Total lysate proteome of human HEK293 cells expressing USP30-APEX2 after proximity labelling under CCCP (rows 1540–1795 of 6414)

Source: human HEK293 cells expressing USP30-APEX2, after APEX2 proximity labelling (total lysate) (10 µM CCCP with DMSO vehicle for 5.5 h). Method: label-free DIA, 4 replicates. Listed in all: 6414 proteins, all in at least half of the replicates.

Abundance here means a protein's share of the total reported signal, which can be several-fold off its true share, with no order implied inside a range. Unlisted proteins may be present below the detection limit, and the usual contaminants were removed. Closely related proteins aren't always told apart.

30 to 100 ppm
Gene name,Protein
ABCD3,ATP-binding cassette sub-family D member 3
ABHD14B,Putative protein-lysine deacylase ABHD14B
ACOT13,Acyl-coenzyme A thioesterase 13
ADD1,Alpha-adducin
ADD3,Gamma-adducin
ADI1,Acireductone dioxygenase
AFG3L2,Mitochondrial inner membrane m-AAA protease component AFG3L2
AK6,Adenylate kinase isoenzyme 6
AMPD2,AMP deaminase 2
AP1G1,AP-1 complex subunit gamma-1
AP3S1,AP-3 complex subunit sigma-1
ARL1,ADP-ribosylation factor-like protein 1
AS3MT,Arsenite methyltransferase
ASCC3,Activating signal cointegrator 1 complex subunit 3
ATP6V1G1,V-type proton ATPase subunit G 1
ATPAF1,ATP synthase mitochondrial F1 complex assembly factor 1
CAPN1,Calpain-1 catalytic subunit
CARM1,Histone-arginine methyltransferase CARM1
CARS1,"Cysteine--tRNA ligase, cytoplasmic"
CAST,Calpastatin
CCDC43,Coiled-coil domain-containing protein 43
CD2BP2,CD2 antigen cytoplasmic tail-binding protein 2
CD47,Leukocyte surface antigen CD47
CDC123,Translation initiation factor eIF2 assembly protein
CDC73,Parafibromin
CDIPT,CDP-diacylglycerol--inositol 3-phosphatidyltransferase
CDK11B,Cyclin-dependent kinase 11B
CEP43,Centrosomal protein 43
CEPT1,Choline/ethanolaminephosphotransferase 1
CGGBP1,CGG triplet repeat-binding protein 1
CHMP2A,Charged multivesicular body protein 2a
CHMP5,Charged multivesicular body protein 5
CHTOP,Chromatin target of PRMT1 protein
CLINT1,Clathrin interactor 1
CLPP,"ATP-dependent Clp protease proteolytic subunit, mitochondrial"
CNOT10,CCR4-NOT transcription complex subunit 10
CNTNAP4,Contactin-associated protein-like 4
COPG2,Coatomer subunit gamma-2
COPS7A,COP9 signalosome complex subunit 7a
CORO1B,Coronin-1B
CPOX,"Oxygen-dependent coproporphyrinogen-III oxidase, mitochondrial"
CRTAP,Cartilage-associated protein
CRYZ,Quinone oxidoreductase
CTBP2,C-terminal-binding protein 2
CTPS2,CTP synthase 2
CUL2,Cullin-2
CUL3,Cullin-3
CYP4X1,Cytochrome P450 4X1
CYP51A1,Lanosterol 14-alpha demethylase
CZIB,CXXC motif containing zinc binding protein
DBI,Acyl-CoA-binding protein
DDAH1,"N(G),N(G)-dimethylarginine dimethylaminohydrolase 1"
DDX20,Probable ATP-dependent RNA helicase DDX20
DDX50,ATP-dependent RNA helicase DDX50
DIABLO,Diablo IAP-binding mitochondrial protein
DIAPH1,Protein diaphanous homolog 1
DIS3,Exosome complex exonuclease RRP44
DNA2,DNA replication ATP-dependent helicase/nuclease DNA2
DNAJA3,"DnaJ homolog subfamily A member 3, mitochondrial"
DNAJC2,DnaJ homolog subfamily C member 2
DRG2,Developmentally-regulated GTP-binding protein 2
DVL2,Segment polarity protein dishevelled homolog DVL-2
DYNLL2,"Dynein light chain 2, cytoplasmic"
EIF3M,Eukaryotic translation initiation factor 3 subunit M
ELAC2,Zinc phosphodiesterase ELAC protein 2
EML4,Echinoderm microtubule-associated protein-like 4
ERLIN2,Erlin-2
EXOSC10,Exosome complex component 10
EXOSC5,Exosome complex component RRP46
FAHD1,"Oxaloacetate tautomerase FAHD1, mitochondrial"
FAM98A,Protein FAM98A
FDX1,"Adrenodoxin, mitochondrial"
FKBP8,Peptidyl-prolyl cis-trans isomerase FKBP8
FLOT1,Flotillin-1
FMR1,Fragile X messenger ribonucleoprotein 1
FXR1,RNA-binding protein FXR1
GAMT,Guanidinoacetate N-methyltransferase
GBA1,Lysosomal acid glucosylceramidase
GFM1,"Elongation factor G, mitochondrial"
GFPT1,Glutamine--fructose-6-phosphate aminotransferase [isomerizing] 1
GGCT,Gamma-glutamylcyclotransferase
GGH,Gamma-glutamyl hydrolase
GLMN,Glomulin
GMDS,"GDP-mannose 4,6 dehydratase"
GNAI3,Guanine nucleotide-binding protein G(i) subunit alpha-3
GPHN,Gephyrin
GPKOW,G-patch domain and KOW motifs-containing protein
GRWD1,Glutamate-rich WD repeat-containing protein 1
HMBS,Porphobilinogen deaminase
HMOX2,Heme oxygenase 2
HNRNPH2,Heterogeneous nuclear ribonucleoprotein H2
HSPB1,Heat shock protein beta-1
ICMT,Protein-S-isoprenylcysteine O-methyltransferase
IDH2,"Isocitrate dehydrogenase [NADP], mitochondrial"
IPO9,Importin-9
IVD,"Isovaleryl-CoA dehydrogenase, mitochondrial"
KIF22,Kinesin-like protein KIF22
KIF2A,Kinesin-like protein KIF2A
KIFBP,KIF-binding protein
KNOP1,Lysine-rich nucleolar protein 1
KPNA3,Importin subunit alpha-4
LAMTOR1,Ragulator complex protein LAMTOR1
LAS1L,Ribosomal biogenesis protein LAS1L
LIMA1,LIM domain and actin-binding protein 1
LIN7A,Protein lin-7 homolog A
LSM12,Protein LSM12
LUZP1,Leucine zipper protein 1
LYPLA2,Acyl-protein thioesterase 2
MAP1LC3A,Microtubule-associated protein 1 light chain 3 alpha
MAP2K2,Dual specificity mitogen-activated protein kinase kinase 2
MAP2K3,Dual specificity mitogen-activated protein kinase kinase 3
MAPK14,Mitogen-activated protein kinase 14
MAPRE2,Microtubule-associated protein RP/EB family member 2
MDC1,Mediator of DNA damage checkpoint protein 1
METAP1,Methionine aminopeptidase 1
MFAP1,Microfibrillar-associated protein 1
MGST3,"Glutathione S-transferase 3, mitochondrial"
MLEC,Malectin
MPDU1,Mannose-P-dolichol utilization defect 1 protein
MPI,Mannose-6-phosphate isomerase
MRE11,Double-strand break repair protein MRE11
MRPL17,Large ribosomal subunit protein bL17m
MRPL37,Large ribosomal subunit protein mL37
MRPL43,Large ribosomal subunit protein mL43
MRPL50,Large ribosomal subunit protein mL50
MRPS17,Small ribosomal subunit protein uS17m
MRPS22,Small ribosomal subunit protein mS22
MRPS24,Small ribosomal subunit protein uS3m
MRPS27,Small ribosomal subunit protein mS27
MRPS28,Small ribosomal subunit protein bS1m
MRRF,"Ribosome-recycling factor, mitochondrial"
MTDH,Protein LYRIC
MTHFD1L,"Monofunctional C1-tetrahydrofolate synthase, mitochondrial"
MTPN,Myotrophin
MYEF2,Myelin expression factor 2
NAA25,"N-alpha-acetyltransferase 25, NatB auxiliary subunit"
NCBP2,Nuclear cap-binding protein subunit 2
NCOA5,Nuclear receptor coactivator 5
NDUFAF3,NADH dehydrogenase [ubiquinone] 1 alpha subcomplex assembly factor 3
NDUFB9,NADH dehydrogenase [ubiquinone] 1 beta subcomplex subunit 9
NDUFS5,NADH dehydrogenase [ubiquinone] iron-sulfur protein 5
NDUFV1,"NADH dehydrogenase [ubiquinone] flavoprotein 1, mitochondrial"
NHP2,H/ACA ribonucleoprotein complex subunit 2
NIT2,Omega-amidase NIT2
NME4,"Nucleoside diphosphate kinase, mitochondrial"
NOP10,H/ACA ribonucleoprotein complex subunit 3
NRDC,Nardilysin
NUDCD1,NudC domain-containing protein 1
NUDT1,Oxidized purine nucleoside triphosphate hydrolase
NUP133,Nuclear pore complex protein Nup133
NUP85,Nuclear pore complex protein Nup85
OSGEP,tRNA N6-adenosine threonylcarbamoyltransferase
PAM16,Mitochondrial import inner membrane translocase subunit TIM16
PDCL3,Phosducin-like protein 3
PDLIM5,PDZ and LIM domain protein 5
PDXP,Chronophin
PEF1,Peflin
PELP1,"Proline-, glutamic acid- and leucine-rich protein 1"
PEPD,Xaa-Pro dipeptidase
PFDN1,Prefoldin subunit 1
PFKL,"ATP-dependent 6-phosphofructokinase, liver type"
PLD3,5'-3' exonuclease PLD3
PLOD2,"Procollagen-lysine,2-oxoglutarate 5-dioxygenase 2"
PLRG1,Pleiotropic regulator 1
PMPCA,Mitochondrial-processing peptidase subunit alpha
PMVK,Phosphomevalonate kinase
POFUT1,GDP-fucose protein O-fucosyltransferase 1
POGLUT3,Protein O-glucosyltransferase 3
POLDIP2,Polymerase delta-interacting protein 2
POLR1C,DNA-directed RNA polymerases I and III subunit RPAC1
POLR1D,DNA-directed RNA polymerases I and III subunit RPAC2
POLR2L,"DNA-directed RNA polymerases I, II, and III subunit RPABC5"
PPP3CA,Protein phosphatase 3 catalytic subunit alpha
PQBP1,Polyglutamine-binding protein 1
PRAF2,PRA1 family protein 2
PRKAG1,5'-AMP-activated protein kinase subunit gamma-1
PRKAR1A,cAMP-dependent protein kinase type I-alpha regulatory subunit
PUM1,Pumilio homolog 1
PWP2,Periodic tryptophan protein 2 homolog
PYCR1,"Pyrroline-5-carboxylate reductase 1, mitochondrial"
RAB1B,Ras-related protein Rab-1B
RAB9A,Ras-related protein Rab-9A
RAD21,Double-strand-break repair protein rad21 homolog
RBM10,RNA-binding protein 10
RBM22,Pre-mRNA-splicing factor RBM22
RBM34,RNA-binding protein 34
RBM42,RNA-binding protein 42
RCN2,Reticulocalbin-2
RDH11,Retinol dehydrogenase 11
RFC4,Replication factor C subunit 4
RP2,Protein XRP2
RPP30,Ribonuclease P protein subunit p30
RPRD1A,Regulation of nuclear pre-mRNA domain-containing protein 1A
RRM2,Ribonucleoside-diphosphate reductase subunit M2
RRP12,RRP12-like protein
RRP1B,Ribosomal RNA processing protein 1 homolog B
S100A10,Protein S100-A10
S100A13,Protein S100-A13
SACS,Sacsin
SAFB2,Scaffold attachment factor B2
SAR1B,Small COPII coat GTPase SAR1B
SCO2,"Protein SCO2 homolog, mitochondrial"
SEC13,Protein SEC13 homolog
SEC23IP,SEC23-interacting protein
SEC63,Translocation protein SEC63 homolog
SELENBP1,Methanethiol oxidase
SF3B4,Splicing factor 3B subunit 4
SLC12A2,Solute carrier family 12 member 2
SLC25A12,"Electrogenic aspartate/glutamate antiporter SLC25A12, mitochondrial"
SLC25A4,ADP/ATP translocase 1
SLC27A4,Long-chain fatty acid transport protein 4
SLC2A1,"Solute carrier family 2, facilitated glucose transporter member 1"
SLK,STE20-like serine/threonine-protein kinase
SMCHD1,Structural maintenance of chromosomes flexible hinge domain-containing protein 1
SNW1,SNW domain-containing protein 1
SNX5,Sorting nexin-5
SPCS2,Signal peptidase complex subunit 2
STAU1,Double-stranded RNA-binding protein Staufen homolog 1
STK4,Serine/threonine-protein kinase 4
STT3B,Dolichyl-diphosphooligosaccharide--protein glycosyltransferase subunit STT3B
SUCLG2,"Succinate--CoA ligase [GDP-forming] subunit beta, mitochondrial"
SUGP2,SURP and G-patch domain-containing protein 2
SYPL1,Synaptophysin-like protein 1
TBC1D15,TBC1 domain family member 15
TES,Testin
THOC3,THO complex subunit 3
THOP1,Thimet oligopeptidase
TIA1,Cytotoxic granule associated RNA binding protein TIA1
TIGAR,"Fructose-2,6-bisphosphatase TIGAR"
TIMM50,Mitochondrial import inner membrane translocase subunit TIM50
TMEM205,Transmembrane protein 205
TMEM263,Transmembrane protein 263
TMOD3,Tropomodulin-3
TNPO2,Transportin-2
TOP2B,DNA topoisomerase 2-beta
TPP2,Tripeptidyl-peptidase 2
TRAPPC3,Trafficking protein particle complex subunit 3
TRIM25,E3 ubiquitin/ISG15 ligase TRIM25
TRMT10C,tRNA methyltransferase 10 homolog C
TRMT6,tRNA (adenine(58)-N(1))-methyltransferase non-catalytic subunit TRM6
TUT4,Terminal uridylyltransferase 4
UAP1,UDP-N-acetylhexosamine pyrophosphorylase
UBE2D1,Ubiquitin-conjugating enzyme E2 D1
UBL4A,Ubiquitin-like protein 4A
UFL1,E3 UFM1-protein ligase 1
UGDH,UDP-glucose 6-dehydrogenase
UMPS,Uridine 5'-monophosphate synthase
UNC45A,Protein unc-45 homolog A
USP11,Ubiquitin carboxyl-terminal hydrolase 11
WASF2,Actin-binding protein WASF2
WBP2,WW domain-binding protein 2
XPO7,Exportin-7
YKT6,Synaptobrevin homolog YKT6
ZC3H11A,Zinc finger CCCH domain-containing protein 11A
ZC3H18,Zinc finger CCCH domain-containing protein 18
ZNF326,DBIRD complex subunit ZNF326